**NR1D2 Nuclear receptor subfamily 1 group D member 2, Homo sapiens [Q14995]**

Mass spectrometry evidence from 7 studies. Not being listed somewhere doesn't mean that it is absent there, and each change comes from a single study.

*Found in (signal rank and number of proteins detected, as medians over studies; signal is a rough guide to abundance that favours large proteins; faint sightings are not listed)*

  3D intestinal model (Homo sapiens with Entamoeba histolytica) — rank 340 of 1200 (1 study)
  VCaP cells — rank 4100 of 7100 (1 study)
  HEK293T cells — rank 4500 of 7600 (1 study)
  SK-MEL-28 cells — rank 7000 of 11000 (1 study)

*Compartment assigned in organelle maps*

  nucleus — NCI-H1568 cells, NCI-H1975 cells, NCI-H2009 cells

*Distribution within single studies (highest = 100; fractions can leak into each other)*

  697 cells 100, DND-41 cells 74, P12-ICHIKAWA cells 50, ALL-PO cells 50, down to COG-LL-356h cells 17

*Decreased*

  human HEK cells with inducible His-tagged SPG7 | doxycycline-induced SPG7 E409Q vs uninduced (DMSO) | 1.9x (n=5)